## Caenorhabditis elegans Y47D3A.21 Density-regulated protein homolog

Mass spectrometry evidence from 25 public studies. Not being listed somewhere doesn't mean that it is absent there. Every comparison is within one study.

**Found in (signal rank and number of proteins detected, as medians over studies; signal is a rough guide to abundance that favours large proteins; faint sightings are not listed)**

• L4 larva — no. 880 of 6000 (1 study)
• whole body — no. 1200 of 5100 (6 studies, 690 to 2000)
• whole animal — no. 1300 of 4700 (4 studies, 950 to 3200)
• gonad — no. 1200 of 2500 (1 study)
• whole organism — no. 1600 of 4100 (6 studies, 1200 to 2400)
• larva — no. 1700 of 3300 (1 study)
• intestine — no. 1400 of 2100 (1 study)
• dauer larva — no. 1900 of 3100 (1 study)
• gravid adult — no. 2000 of 3400 (1 study)
• young adult — no. 3100 of 5200 (2 studies)

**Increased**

• mobility class C vs mobility class B, in single whole aged Caenorhabditis elegans worms: 1.6x (n=10)
• added Sip1 vs no added chaperone, in soluble fraction of lysate from non-synchronized hsp-17 deletion Caenorhabditis elegans heated at 37 °C: 1.8x (n=4)
• day 5 vs day 1 of adulthood, wild type, in whole adult C. elegans worms: 2.3x (n=4)
• tif-1A RNAi vs control RNAi at adult day 12, in whole adult Caenorhabditis elegans worms fed E. coli HT115: 1.7x (n=5)

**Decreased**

• day 6 vs day 0, wild type, in insoluble protein aggregates from Caenorhabditis elegans: 1.9x (n=3)
• adult day 12 vs adult day 2, both control RNAi, in whole adult Caenorhabditis elegans worms fed E. coli HT115: 2x (n=5)

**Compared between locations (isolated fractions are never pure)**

• gonad vs intestine, single-worm tissue, in Caenorhabditis elegans: 1.7x higher (n=6)